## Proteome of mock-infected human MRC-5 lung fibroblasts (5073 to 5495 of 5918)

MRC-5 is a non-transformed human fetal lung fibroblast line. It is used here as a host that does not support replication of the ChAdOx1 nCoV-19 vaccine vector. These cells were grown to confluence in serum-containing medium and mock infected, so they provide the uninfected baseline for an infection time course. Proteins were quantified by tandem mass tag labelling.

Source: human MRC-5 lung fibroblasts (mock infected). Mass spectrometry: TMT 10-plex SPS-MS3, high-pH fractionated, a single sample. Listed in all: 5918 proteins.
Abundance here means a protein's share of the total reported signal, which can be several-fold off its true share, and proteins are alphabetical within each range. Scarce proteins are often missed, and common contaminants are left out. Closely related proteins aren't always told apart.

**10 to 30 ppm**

| symbol | accession | protein |
| --- | --- | --- |
| AATF | Q9NY61 | Protein AATF |
| ABCA2 | Q9BZC7 | ATP-binding cassette sub-family A member 2 |
| ABCC5 | O15440 | ATP-binding cassette sub-family C member 5 |
| ACAP3 | Q96P50 | Arf-GAP with coiled-coil, ANK repeat and PH domain-containing protein 3 |
| ACOX2 | Q99424 | Peroxisomal acyl-coenzyme A oxidase 2 |
| ACP6 | Q9NPH0 | Lysophosphatidic acid phosphatase type 6 |
| ACTR5 | Q9H9F9 | Actin-related protein 5 |
| ACTR8 | Q9H981 | Actin-related protein 8 |
| ADAMTSL4 | Q6UY14 | ADAMTS-like protein 4 |
| ADGRA2 | Q96PE1 | Adhesion G protein-coupled receptor A2 |
| AGAP3 | Q96P47 | Arf-GAP with GTPase, ANK repeat and PH domain-containing protein 3 |
| AK6 | Q9Y3D8 | Adenylate kinase isoenzyme 6 |
| ALDH1A3 | P47895 | Retinaldehyde dehydrogenase 3 |
| ALG12 | Q9BV10 | Dol-P-Man:Man(7)GlcNAc(2)-PP-Dol alpha-1,6-mannosyltransferase |
| ALPK2 | Q86TB3 | Alpha-protein kinase 2 |
| ALPL | P05186 | Alkaline phosphatase, tissue-nonspecific isozyme |
| AMDHD2 | Q9Y303 | N-acetylglucosamine-6-phosphate deacetylase |
| AMOTL1 | Q8IY63 | Angiomotin-like protein 1 |
| ANAPC2 | Q9UJX6 | Anaphase-promoting complex subunit 2 |
| ANKRD35 | Q8N283 | Ankyrin repeat domain-containing protein 35 |
| AOX1 | Q06278 | Aldehyde oxidase |
| AP5B1 | Q2VPB7 | AP-5 complex subunit beta-1 |
| AP5S1 | Q9NUS5 | AP-5 complex subunit sigma-1 |
| APBA3 | O96018 | Amyloid-beta A4 precursor protein-binding family A member 3 |
| APBB2 | Q92870 | Amyloid beta precursor protein binding family B member 2 |
| APOO | Q9BUR5 | MICOS complex subunit MIC26 |
| AQR | O60306 | RNA helicase aquarius |
| ARHGAP22 | Q7Z5H3 | Rho GTPase-activating protein 22 |
| ARID5B | Q14865 | AT-rich interactive domain-containing protein 5B |
| ARL2BP | Q9Y2Y0 | ADP-ribosylation factor-like protein 2-binding protein |
| ARNT | P27540 | Aryl hydrocarbon receptor nuclear translocator |
| AS3MT | Q9HBK9 | Arsenite methyltransferase |
| ASH1L | Q9NR48 | Histone-lysine N-methyltransferase ASH1L |
| ATP8B1 | O43520 | Phospholipid-transporting ATPase IC |
| BCAR3 | O75815 | Breast cancer anti-estrogen resistance protein 3 |
| BDNF | P23560 | Neurotrophic factor BDNF precursor form |
| BID | P55957 | BH3-interacting domain death agonist |
| BLZF1 | Q9H2G9 | Golgin-45 |
| BMPR1A | P36894 | Bone morphogenetic protein receptor type-1A |
| BMPR2 | Q13873 | Bone morphogenetic protein receptor type-2 |
| BORCS7 | Q96B45 | BLOC-1-related complex subunit 7 |
| BPGM | P07738 | Bisphosphoglycerate mutase |
| BTBD1 | Q9H0C5 | BTB/POZ domain-containing protein 1 |
| BTN3A1 | O00481 | Butyrophilin subfamily 3 member A1 |
| C1orf122 | Q6ZSJ8 | Uncharacterized protein C1orf122 |
| C3 | P01024 | Complement C3 |
| C4orf54 | D6RIA3 | Uncharacterized protein C4orf54 |
| CCDC134 | Q9H6E4 | Coiled-coil domain-containing protein 134 |
| CCNDBP1 | O95273 | Cyclin-D1-binding protein 1 |
| CCNYL1 | Q8N7R7 | Cyclin-Y-like protein 1 |
| CDC42EP5 | Q6NZY7 | Cdc42 effector protein 5 |
| CDK5RAP1 | Q96SZ6 | Mitochondrial tRNA methylthiotransferase CDK5RAP1 |
| CENPB | P07199 | Major centromere autoantigen B |
| CENPV | Q7Z7K6 | Centromere protein V |
| CEP112 | Q8N8E3 | Centrosomal protein of 112 kDa |
| CEP43 | O95684 | Centrosomal protein 43 |
| CEP83 | Q9Y592 | Centrosomal protein of 83 kDa |
| CEP89 | Q96ST8 | Centrosomal protein of 89 kDa |
| CGGBP1 | Q9UFW8 | CGG triplet repeat-binding protein 1 |
| CHEK2 | O96017 | Serine/threonine-protein kinase Chk2 |
| CHN1 | P15882 | N-chimaerin |
| CIAO2A | Q9H5X1 | Cytosolic iron-sulfur assembly component 2A |
| CIAO2B | Q9Y3D0 | Cytosolic iron-sulfur assembly component 2B |
| CIBAR1 | A1XBS5 | CBY1-interacting BAR domain-containing protein 1 |
| CINP | Q9BW66 | Cyclin-dependent kinase 2-interacting protein |
| CLASRP | Q8N2M8 | CLK4-associating serine/arginine rich protein |
| CLEC14A | Q86T13 | C-type lectin domain family 14 member A |
| CLEC3B | P05452 | Tetranectin |
| CLIP2 | Q9UDT6 | CAP-Gly domain-containing linker protein 2 |
| CNTN1 | Q12860 | Contactin-1 |
| COA4 | Q9NYJ1 | Cytochrome c oxidase assembly factor 4 homolog, mitochondrial |
| COIL | P38432 | Coilin |
| COPRS | Q9NQ92 | Coordinator of PRMT5 and differentiation stimulator |
| CORO2A | Q92828 | Coronin-2A |
| COX17 | Q14061 | Cytochrome c oxidase copper chaperone |
| CPT1C | Q8TCG5 | Palmitoyl thioesterase CPT1C |
| CRNKL1 | Q9BZJ0 | Crooked neck-like protein 1 |
| CSNK1G3 | Q9Y6M4 | Casein kinase I isoform gamma-3 |
| CTTNBP2 | Q8WZ74 | Cortactin-binding protein 2 |
| CYB561D2 | O14569 | Transmembrane reductase CYB561D2 |
| DCAF5 | Q96JK2 | DDB1- and CUL4-associated factor 5 |
| DCHS1 | Q96JQ0 | Protocadherin-16 |
| DCLK1 | O15075 | Serine/threonine-protein kinase DCLK1 |
| DEGS1 | O15121 | Sphingolipid delta(4)-desaturase DES1 |
| DENND1A | Q8TEH3 | DENN domain-containing protein 1A |
| DENND4B | O75064 | DENN domain-containing protein 4B |
| DESI2 | Q9BSY9 | Deubiquitinase DESI2 |
| DGKH | Q86XP1 | Diacylglycerol kinase eta |
| DKK1 | O94907 | Dickkopf-related protein 1 |
| DMAC2 | Q9NW81 | Distal membrane-arm assembly complex protein 2 |
| DNAH2 | Q9P225 | Dynein axonemal heavy chain 2 |
| DNAJC15 | Q9Y5T4 | DnaJ homolog subfamily C member 15 |
| DNAL1 | Q4LDG9 | Dynein axonemal light chain 1 |
| DPH5 | Q9H2P9 | Diphthine methyl ester synthase |
| DPH6 | Q7L8W6 | Diphthine--ammonia ligase |
| DPY30 | Q9C005 | Protein dpy-30 homolog |
| DSTYK | Q6XUX3 | Dual serine/threonine and tyrosine protein kinase |
| DUSP23 | Q9BVJ7 | Dual specificity protein phosphatase 23 |
| DVL3 | Q92997 | Segment polarity protein dishevelled homolog DVL-3 |
| EEF1D | P29692 | Elongation factor 1-delta |
| EEPD1 | Q7L9B9 | Endonuclease/exonuclease/phosphatase family domain-containing protein 1 |
| EFHD1 | Q9BUP0 | EF-hand domain-containing protein D1 |
| EFS | O43281 | Embryonal Fyn-associated substrate |
| ELP5 | Q8TE02 | Elongator complex protein 5 |
| ENTPD1 | P49961 | Ectonucleoside triphosphate diphosphohydrolase 1 |
| ERAL1 | O75616 | GTPase Era, mitochondrial |
| ERCC1 | P07992 | DNA excision repair protein ERCC-1 |
| F8A1 | P23610 | 40-kDa huntingtin-associated protein |
| FAM171A2 | A8MVW0 | Protein FAM171A2 |
| FAM20C | Q8IXL6 | Extracellular serine/threonine protein kinase FAM20C |
| FAM98C | Q17RN3 | Protein FAM98C |
| FAR1 | Q8WVX9 | Fatty acyl-CoA reductase 1 |
| FBH1 | Q8NFZ0 | F-box DNA helicase 1 |
| FDX2 | Q6P4F2 | Ferredoxin-2, mitochondrial |
| FEM1B | Q9UK73 | Protein fem-1 homolog B |
| FES | P07332 | Tyrosine-protein kinase Fes/Fps |
| FEZ1 | Q99689 | Fasciculation and elongation protein zeta-1 |
| FGF2 | P09038 | Fibroblast growth factor 2 |
| FICD | Q9BVA6 | Protein adenylyltransferase FICD |
| FOSL1 | P15407 | Fos-related antigen 1 |
| FOXK2 | Q01167 | Forkhead box protein K2 |
| FOXRED1 | Q96CU9 | FAD-dependent oxidoreductase domain-containing protein 1 |
| FRS2 | Q8WU20 | Fibroblast growth factor receptor substrate 2 |
| FSIP2 | Q5CZC0 | Fibrous sheath-interacting protein 2 |
| FUT8 | Q9BYC5 | Alpha-(1,6)-fucosyltransferase |
| FZD1 | Q9UP38 | Frizzled-1 |
| GAB1 | Q13480 | GRB2-associated-binding protein 1 |
| GALNT16 | Q8N428 | Polypeptide N-acetylgalactosaminyltransferase 16 |
| GBA2 | Q9HCG7 | Non-lysosomal glucosylceramidase |
| GCNT4 | Q9P109 | Beta-1,3-galactosyl-O-glycosyl-glycoprotein beta-1,6-N-acetylglucosaminyltransferase 4 |
| GGA2 | Q9UJY4 | ADP-ribosylation factor-binding protein GGA2 |
| GGT1 | P19440 | Glutathione hydrolase 1 proenzyme |
| GNB1L | Q9BYB4 | Guanine nucleotide-binding protein subunit beta-like protein 1 |
| GON7 | Q9BXV9 | EKC/KEOPS complex subunit GON7 |
| GPC6 | Q9Y625 | Glypican-6 |
| GPR180 | Q86V85 | Integral membrane protein GPR180 |
| GPR37 | O15354 | Prosaposin receptor GPR37 |
| GTF2A2 | P52657 | Transcription initiation factor IIA subunit 2 |
| GTF3C3 | Q9Y5Q9 | General transcription factor 3C polypeptide 3 |
| HCFC2 | Q9Y5Z7 | Host cell factor 2 |
| HDAC6 | Q9UBN7 | Protein deacetylase HDAC6 |
| HERPUD1 | Q15011 | Homocysteine-responsive endoplasmic reticulum-resident ubiquitin-like domain member 1 protein |
| HIKESHI | Q53FT3 | Protein Hikeshi |
| HOOK2 | Q96ED9 | Protein Hook homolog 2 |
| HUS1 | O60921 | Checkpoint protein HUS1 |
| IFT70A | Q86WT1 | Intraflagellar transport protein 70A |
| IGSF8 | Q969P0 | Immunoglobulin superfamily member 8 |
| IMP3 | Q9NV31 | U3 small nucleolar ribonucleoprotein protein IMP3 |
| INIP | Q9NRY2 | SOSS complex subunit C |
| INPP5A | Q14642 | Inositol polyphosphate-5-phosphatase A |
| INPP5F | Q9Y2H2 | Phosphatidylinositide phosphatase SAC2 |
| IQSEC2 | Q5JU85 | IQ motif and SEC7 domain-containing protein 2 |
| IRF2BP1 | Q8IU81 | Interferon regulatory factor 2-binding protein 1 |
| ITPKC | Q96DU7 | Inositol-trisphosphate 3-kinase C |
| JAM2 | P57087 | Junctional adhesion molecule B |
| JPH2 | Q9BR39 | Junctophilin-2 |
| JUND | P17535 | Transcription factor JunD |
| KDELR3 | O43731 | ER lumen protein-retaining receptor 3 |
| KDM3A | Q9Y4C1 | Lysine-specific demethylase 3A |
| KHNYN | O15037 | Protein KHNYN |
| KLHL29 | Q96CT2 | Kelch-like protein 29 |
| KLHL42 | Q9P2K6 | Kelch-like protein 42 |
| LACC1 | Q8IV20 | Purine nucleoside phosphorylase LACC1 |
| LAPTM4A | Q15012 | Lysosomal-associated transmembrane protein 4A |
| LIN7A | O14910 | Protein lin-7 homolog A |
| LMO7 | Q8WWI1 | LIM domain only protein 7 |
| LONP2 | Q86WA8 | Lon protease homolog 2, peroxisomal |
| LRP11 | Q86VZ4 | Low-density lipoprotein receptor-related protein 11 |
| LRRC41 | Q15345 | Leucine-rich repeat-containing protein 41 |
| LYN | P07948 | Tyrosine-protein kinase Lyn |
| LZTS2 | Q9BRK4 | Leucine zipper putative tumor suppressor 2 |
| MALSU1 | Q96EH3 | Mitochondrial assembly of ribosomal large subunit protein 1 |
| MAML2 | Q8IZL2 | Mastermind-like protein 2 |
| MAN1A1 | P33908 | Mannosyl-oligosaccharide 1,2-alpha-mannosidase IA |
| MAN2A2 | P49641 | Alpha-mannosidase 2x |
| MAP2K5 | Q13163 | Dual specificity mitogen-activated protein kinase kinase 5 |
| MAP3K4 | Q9Y6R4 | Mitogen-activated protein kinase kinase kinase 4 |
| MARVELD1 | Q9BSK0 | MARVEL domain-containing protein 1 |
| MAST2 | Q6P0Q8 | Microtubule-associated serine/threonine-protein kinase 2 |
| MDGA1 | Q8NFP4 | MAM domain-containing glycosylphosphatidylinositol anchor protein 1 |
| ME3 | Q16798 | NADP-dependent malic enzyme, mitochondrial |
| MED20 | Q9H944 | Mediator of RNA polymerase II transcription subunit 20 |
| MED30 | Q96HR3 | Mediator of RNA polymerase II transcription subunit 30 |
| MEGF8 | Q7Z7M0 | Multiple epidermal growth factor-like domains protein 8 |
| MERTK | Q12866 | Tyrosine-protein kinase Mer |
| METTL15 | A6NJ78 | 12S rRNA N(4)-cytidine methyltransferase METTL15 |
| METTL2B | Q6P1Q9 | tRNA N(3)-cytidine methyltransferase METTL2B |
| MFSD6 | Q6ZSS7 | Major facilitator superfamily domain-containing protein 6 |
| MGME1 | Q9BQP7 | Mitochondrial genome maintenance exonuclease 1 |
| MICA | Q29983 | MHC class I polypeptide-related sequence A |
| MIEN1 | Q9BRT3 | Migration and invasion enhancer 1 |
| MLYCD | O95822 | Malonyl-CoA decarboxylase, mitochondrial |
| MMTAG2 | Q9BU76 | Multiple myeloma tumor-associated protein 2 |
| MPV17L2 | Q567V2 | Mpv17-like protein 2 |
| MRFAP1 | Q9Y605 | MORF4 family-associated protein 1 |
| MRPL14 | Q6P1L8 | Large ribosomal subunit protein uL14m |
| MRPS14 | O60783 | Small ribosomal subunit protein uS14m |
| MTCL2 | O94964 | Microtubule cross-linking factor 2 |
| MYH14 | Q7Z406 | Myosin-14 |
| MYH3 | P11055 | Myosin-3 |
| MYO5B | Q9ULV0 | Unconventional myosin-Vb |
| NAP1L5 | Q96NT1 | Nucleosome assembly protein 1-like 5 |
| NBDY | A0A0U1RRE5 | Negative regulator of P-body association |
| NCAPG2 | Q86XI2 | Condensin-2 complex subunit G2 |
| NDE1 | Q9NXR1 | Nuclear distribution protein nudE homolog 1 |
| NEIL2 | Q969S2 | Endonuclease 8-like 2 |
| NEK1 | Q96PY6 | Serine/threonine-protein kinase Nek1 |
| NEK4 | P51957 | Serine/threonine-protein kinase Nek4 |
| NEPRO | Q6NW34 | Nucleolus and neural progenitor protein |
| NFATC2IP | Q8NCF5 | NFATC2-interacting protein |
| NFKBIB | Q15653 | NF-kappa-B inhibitor beta |
| NHEJ1 | Q9H9Q4 | Non-homologous end-joining factor 1 |
| NLGN2 | Q8NFZ4 | Neuroligin-2 |
| NPM3 | O75607 | Nucleoplasmin-3 |
| NRGN | Q92686 | Neurogranin |
| NSUN4 | Q96CB9 | 5-cytosine rRNA methyltransferase NSUN4 |
| NSUN6 | Q8TEA1 | tRNA (cytosine(72)-C(5))-methyltransferase NSUN6 |
| OPA3 | Q9H6K4 | Optic atrophy 3 protein |
| ORAI1 | Q96D31 | Calcium release-activated calcium channel protein 1 |
| ORC4 | O43929 | Origin recognition complex subunit 4 |
| ORC5 | O43913 | Origin recognition complex subunit 5 |
| ORMDL3 | Q8N138 | ORM1-like protein 3 |
| OTUD5 | Q96G74 | OTU domain-containing protein 5 |
| PABPC1L | Q4VXU2 | Polyadenylate-binding protein 1-like |
| PACS2 | Q86VP3 | Phosphofurin acidic cluster sorting protein 2 |
| PARVB | Q9HBI1 | Beta-parvin |
| PAXX | Q9BUH6 | Protein PAXX |
| PCNT | O95613 | Pericentrin |
| PDK1 | Q15118 | [Pyruvate dehydrogenase (acetyl-transferring)] kinase isozyme 1, mitochondrial |
| PGS1 | Q32NB8 | CDP-diacylglycerol--glycerol-3-phosphate 3-phosphatidyltransferase, mitochondrial |
| PHACTR4 | Q8IZ21 | Phosphatase and actin regulator 4 |
| PHF1 | O43189 | PHD finger protein 1 |
| PKNOX2 | Q96KN3 | Homeobox protein PKNOX2 |
| PKP4 | Q99569 | Plakophilin-4 |
| PLA2G4A | P47712 | Cytosolic phospholipase A2 |
| PLEKHA1 | Q9HB21 | Pleckstrin homology domain-containing family A member 1 |
| PLEKHA2 | Q9HB19 | Pleckstrin homology domain-containing family A member 2 |
| PLEKHA3 | Q9HB20 | Pleckstrin homology domain-containing family A member 3 |
| PLEKHM3 | Q6ZWE6 | Pleckstrin homology domain-containing family M member 3 |
| PLXDC2 | Q6UX71 | Plexin domain-containing protein 2 |
| PNKD | Q8N490 | Probable thioesterase PNKD |
| PNMA1 | Q8ND90 | Paraneoplastic antigen Ma1 |
| POLD3 | Q15054 | DNA polymerase delta subunit 3 |
| POLR1D | P0DPB6 | DNA-directed RNA polymerases I and III subunit RPAC2 |
| POLR1E | Q9GZS1 | DNA-directed RNA polymerase I subunit RPA49 |
| POLR1G | O15446 | DNA-directed RNA polymerase I subunit RPA34 |
| POLR2I | P36954 | DNA-directed RNA polymerase II subunit RPB9 |
| POLR3D | P05423 | DNA-directed RNA polymerase III subunit RPC4 |
| POLR3E | Q9NVU0 | DNA-directed RNA polymerase III subunit RPC5 |
| POMP | Q9Y244 | Proteasome maturation protein |
| POP7 | O75817 | Ribonuclease P protein subunit p20 |
| PORCN | Q9H237 | Protein-serine O-palmitoleoyltransferase porcupine |
| PPOX | P50336 | Protoporphyrinogen oxidase |
| PPP1R13L | Q8WUF5 | RelA-associated inhibitor |
| PPP1R14A | Q96A00 | Protein phosphatase 1 regulatory subunit 14A |
| PPP1R14B | Q96C90 | Protein phosphatase 1 regulatory subunit 14B |
| PQBP1 | O60828 | Polyglutamine-binding protein 1 |
| PRKAR1B | P31321 | cAMP-dependent protein kinase type I-beta regulatory subunit |
| PRKCE | Q02156 | Protein kinase C epsilon type |
| PRORP | O15091 | Mitochondrial ribonuclease P catalytic subunit |
| PRR12 | Q9ULL5 | Proline-rich protein 12 |
| PSEN1 | P49768 | Presenilin-1 |
| PTCD2 | Q8WV60 | Pentatricopeptide repeat-containing protein 2, mitochondrial |
| PTPRF | P10586 | Receptor-type tyrosine-protein phosphatase F |
| PYROXD1 | Q8WU10 | Pyridine nucleotide-disulfide oxidoreductase domain-containing protein 1 |
| RAB29 | O14966 | Ras-related protein Rab-7L1 |
| RBMXL1 | Q96E39 | RNA binding motif protein, X-linked-like-1 |
| RCBTB1 | Q8NDN9 | RCC1 and BTB domain-containing protein 1 |
| RELB | Q01201 | Transcription factor RelB |
| RGP1 | Q92546 | RAB6A-GEF complex partner protein 2 |
| RIOK1 | Q9BRS2 | Serine/threonine-protein kinase RIO1 |
| RNF146 | Q9NTX7 | E3 ubiquitin-protein ligase RNF146 |
| RPP25L | Q8N5L8 | Ribonuclease P protein subunit p25-like protein |
| RPP40 | O75818 | Ribonuclease P protein subunit p40 |
| RRP15 | Q9Y3B9 | RRP15-like protein |
| RSL24D1 | Q9UHA3 | Probable ribosome biogenesis protein RLP24 |
| S100A4 | P26447 | Protein S100-A4 |
| S1PR2 | O95136 | Sphingosine 1-phosphate receptor 2 |
| SAAL1 | Q96ER3 | Protein SAAL1 |
| SCAP | Q12770 | Sterol regulatory element-binding protein cleavage-activating protein |
| SDCCAG8 | Q86SQ7 | Serologically defined colon cancer antigen 8 |
| SDHAF4 | Q5VUM1 | Succinate dehydrogenase assembly factor 4, mitochondrial |
| SEMA3A | Q14563 | Semaphorin-3A |
| SENP8 | Q96LD8 | Sentrin-specific protease 8 |
| SFN | P31947 | 14-3-3 protein sigma |
| SH2B1 | Q9NRF2 | SH2B adapter protein 1 |
| SH3BP5L | Q7L8J4 | SH3 domain-binding protein 5-like |
| SHMT1 | P34896 | Serine hydroxymethyltransferase, cytosolic |
| SHPK | Q9UHJ6 | Sedoheptulokinase |
| SHROOM2 | Q13796 | Protein Shroom2 |
| SIK2 | Q9H0K1 | Serine/threonine-protein kinase SIK2 |
| SLC20A2 | Q08357 | Sodium-dependent phosphate transporter 2 |
| SLC25A15 | Q9Y619 | Mitochondrial ornithine transporter 1 |
| SLC25A40 | Q8TBP6 | Mitochondrial glutathione transporter SLC25A40 |
| SLC26A2 | P50443 | Sulfate transporter |
| SLC30A9 | Q6PML9 | Proton-coupled zinc antiporter SLC30A9, mitochondrial |
| SLC35B1 | P78383 | Solute carrier family 35 member B1 |
| SLC44A1 | Q8WWI5 | Choline transporter-like protein 1 |
| SLC66A3 | Q8N755 | Solute carrier family 66 member 3 |
| SLX9 | Q9NSI2 | Ribosome biogenesis protein SLX9 homolog |
| SMARCA2 | P51531 | SWI/SNF-related matrix-associated actin-dependent regulator of chromatin subfamily A member 2 |
| SMARCB1 | Q12824 | SWI/SNF-related matrix-associated actin-dependent regulator of chromatin subfamily B member 1 |
| SMC5 | Q8IY18 | Structural maintenance of chromosomes protein 5 |
| SNRPD1 | P62314 | Small nuclear ribonucleoprotein Sm D1 |
| SNX21 | Q969T3 | Sorting nexin-21 |
| SPC25 | Q9HBM1 | Kinetochore protein Spc25 |
| SRCAP | Q6ZRS2 | Helicase SRCAP |
| SSNA1 | O43805 | Microtubule nucleation factor SSNA1 |
| STX10 | O60499 | Syntaxin-10 |
| SVIP | Q8NHG7 | Small VCP/p97-interacting protein |
| SYT11 | Q9BT88 | Synaptotagmin-11 |
| TAB2 | Q9NYJ8 | TGF-beta-activated kinase 1 and MAP3K7-binding protein 2 |
| TACC3 | Q9Y6A5 | Transforming acidic coiled-coil-containing protein 3 |
| TACO1 | Q9BSH4 | Translational activator of cytochrome c oxidase 1 |
| TAGLN3 | Q9UI15 | Transgelin-3 |
| TARS2 | Q9BW92 | Threonine--tRNA ligase, mitochondrial |
| TBC1D7 | Q9P0N9 | TBC1 domain family member 7 |
| TBPL1 | P62380 | TATA box-binding protein-like 1 |
| TENM3 | Q9P273 | Teneurin-3 |
| TFDP1 | Q14186 | Transcription factor Dp-1 |
| THEM4 | Q5T1C6 | Acyl-coenzyme A thioesterase THEM4 |
| THTPA | Q9BU02 | Thiamine-triphosphatase |
| TICAM1 | Q8IUC6 | TIR domain-containing adapter molecule 1 |
| TIMM21 | Q9BVV7 | Mitochondrial import inner membrane translocase subunit Tim21 |
| TLE5 | Q08117 | TLE family member 5 |
| TMEM104 | Q8NE00 | Transmembrane protein 104 |
| TMEM14C | Q9P0S9 | Transmembrane protein 14C |
| TMEM179B | Q7Z7N9 | Transmembrane protein 179B |
| TMEM201 | Q5SNT2 | Transmembrane protein 201 |
| TMEM222 | Q9H0R3 | Transmembrane protein 222 |
| TMEM35A | Q53FP2 | Novel acetylcholine receptor chaperone |
| TMEM63B | Q5T3F8 | Mechanosensitive cation channel TMEM63B |
| TMSB15C | P0DX04 | Thymosin beta-15C |
| TMX4 | Q9H1E5 | Thioredoxin-related transmembrane protein 4 |
| TNFAIP2 | Q03169 | Tumor necrosis factor alpha-induced protein 2 |
| TOE1 | Q96GM8 | Target of EGR1 protein 1 |
| TOR3A | Q9H497 | Torsin-3A |
| TRAM2 | Q15035 | Translocating chain-associated membrane protein 2 |
| TRIM46 | Q7Z4K8 | Tripartite motif-containing protein 46 |
| TRIM65 | Q6PJ69 | E3 ubiquitin-protein ligase TRIM65 |
| TRO | Q12816 | Trophinin |
| TRPT1 | Q86TN4 | tRNA 2'-phosphotransferase 1 |
| TSPYL2 | Q9H2G4 | Testis-specific Y-encoded-like protein 2 |
| TTF2 | Q9UNY4 | Transcription termination factor 2 |
| TUBB2B | Q9BVA1 | Tubulin beta-2B chain |
| TVP23C | Q96ET8 | Golgi apparatus membrane protein TVP23 homolog C |
| TXNDC11 | Q6PKC3 | Thioredoxin domain-containing protein 11 |
| UBE2D1 | P51668 | Ubiquitin-conjugating enzyme E2 D1 |
| UBE2F | Q969M7 | NEDD8-conjugating enzyme UBE2F |
| UBE2J2 | Q8N2K1 | Ubiquitin-conjugating enzyme E2 J2 |
| UBE3B | Q7Z3V4 | Ubiquitin-protein ligase E3B |
| UBL3 | O95164 | Ubiquitin-like protein 3 |
| UBN1 | Q9NPG3 | Ubinuclein-1 |
| UCK2 | Q9BZX2 | Uridine-cytidine kinase 2 |
| USF1 | P22415 | Upstream stimulatory factor 1 |
| UTP18 | Q9Y5J1 | U3 small nucleolar RNA-associated protein 18 homolog |
| VHL | P40337 | von Hippel-Lindau disease tumor suppressor |
| VMA12 | Q8N511 | Vacuolar ATPase assembly protein VMA12 |
| VMP1 | Q96GC9 | Vacuole membrane protein 1 |
| VPS13B | Q7Z7G8 | Intermembrane lipid transfer protein VPS13B |
| WDR19 | Q8NEZ3 | WD repeat-containing protein 19 |
| WDR33 | Q9C0J8 | pre-mRNA 3' end processing protein WDR33 |
| WDR4 | P57081 | tRNA (guanine-N(7)-)-methyltransferase non-catalytic subunit WDR4 |
| WIPI1 | Q5MNZ9 | WD repeat domain phosphoinositide-interacting protein 1 |
| XYLT1 | Q86Y38 | Xylosyltransferase 1 |
| ZC3H13 | Q5T200 | Zinc finger CCCH domain-containing protein 13 |
| ZCCHC3 | Q9NUD5 | Zinc finger CCHC domain-containing protein 3 |
| ZDBF2 | Q9HCK1 | DBF4-type zinc finger-containing protein 2 |
| ZFAND1 | Q8TCF1 | AN1-type zinc finger protein 1 |
| ZFP36L1 | Q07352 | mRNA decay activator protein ZFP36L1 |
| ZNF248 | Q8NDW4 | Zinc finger protein 248 |
| ZNF706 | Q9Y5V0 | Zinc finger protein 706 |
| ZYG11B | Q9C0D3 | Protein zyg-11 homolog B |
| ZZZ3 | Q8IYH5 | ZZ-type zinc finger-containing protein 3 |

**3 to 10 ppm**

| gene | accession | name |
| --- | --- | --- |
| AHCYL2 | Q96HN2 | Adenosylhomocysteinase 3 |
| AKAP1 | Q92667 | A-kinase anchor protein 1, mitochondrial |
| AKR1B10 | O60218 | Aldo-keto reductase family 1 member B10 |
| BBS7 | Q8IWZ6 | BBSome complex member BBS7 |
| BLOC1S3 | Q6QNY0 | Biogenesis of lysosome-related organelles complex 1 subunit 3 |
| BLTP2 | Q14667 | Bridge-like lipid transfer protein family member 2 |
| BTBD9 | Q96Q07 | BTB/POZ domain-containing protein 9 |
| CASTOR1 | Q8WTX7 | Cytosolic arginine sensor for mTORC1 subunit 1 |
| COLEC10 | Q9Y6Z7 | Collectin-10 |
| COX6A1 | P12074 | Cytochrome c oxidase subunit 6A1, mitochondrial |
| CPS1 | P31327 | Carbamoyl-phosphate synthase [ammonia], mitochondrial |
| CYTH1 | Q15438 | Cytohesin-1 |
| DMWD | Q09019 | Dystrophia myotonica WD repeat-containing protein |
| DPY19L4 | Q7Z388 | Probable C-mannosyltransferase DPY19L4 |
| FER | P16591 | Tyrosine-protein kinase Fer |
| GNB3 | P16520 | Guanine nucleotide-binding protein G(I)/G(S)/G(T) subunit beta-3 |
| HSPA6 | P17066 | Heat shock 70 kDa protein 6 |
| KAT14 | Q9H8E8 | Cysteine-rich protein 2-binding protein |
| KIF21A | Q7Z4S6 | Kinesin-like protein KIF21A |
| MAPK11 | Q15759 | Mitogen-activated protein kinase 11 |
| MAU2 | Q9Y6X3 | MAU2 chromatid cohesion factor homolog |
| MSMO1 | Q15800 | Methylsterol monooxygenase 1 |
| NAA15 | Q9BXJ9 | N-alpha-acetyltransferase 15, NatA auxiliary subunit |
| NAA30 | Q147X3 | N-alpha-acetyltransferase 30 |
| NKIRAS1 | Q9NYS0 | NF-kappa-B inhibitor-interacting Ras-like protein 1 |
| NR2F2 | P24468 | COUP transcription factor 2 |
| NUS1 | Q96E22 | Dehydrodolichyl diphosphate synthase complex subunit NUS1 |
| PDCD2 | Q16342 | Programmed cell death protein 2 |
| PI4K2B | Q8TCG2 | Phosphatidylinositol 4-kinase type 2-beta |
| POMT1 | Q9Y6A1 | Protein O-mannosyl-transferase 1 |
| PPP1R12B | O60237 | Protein phosphatase 1 regulatory subunit 12B |
| PTGR2 | Q8N8N7 | Prostaglandin reductase 2 |
| RBM4B | Q9BQ04 | RNA-binding protein 4B |
| RLIG1 | Q8N999 | RNA ligase 1 |
| SEC14L1 | Q92503 | SEC14-like protein 1 |
| SETX | Q7Z333 | Probable helicase senataxin |
| SLC25A32 | Q9H2D1 | Solute carrier family 25 member 32 |
| SLF1 | Q9BQI6 | SMC5-SMC6 complex localization factor protein 1 |
| SPEN | Q96T58 | Msx2-interacting protein |
| SRPX2 | O60687 | Sushi repeat-containing protein SRPX2 |
| STRBP | Q96SI9 | Spermatid perinuclear RNA-binding protein |
| TECPR1 | Q7Z6L1 | Tectonin beta-propeller repeat-containing protein 1 |
| TMEM38B | Q9NVV0 | Trimeric intracellular cation channel type B |
| TNFRSF12A | Q9NP84 | Tumor necrosis factor receptor superfamily member 12A |
| TSEN15 | Q8WW01 | tRNA-splicing endonuclease subunit Sen15 |
| TTC7A | Q9ULT0 | Tetratricopeptide repeat protein 7A |
| TTI1 | O43156 | TELO2-interacting protein 1 homolog |
| ULK3 | Q6PHR2 | Serine/threonine-protein kinase ULK3 |
| ZNF606 | Q8WXB4 | Zinc finger protein 606 |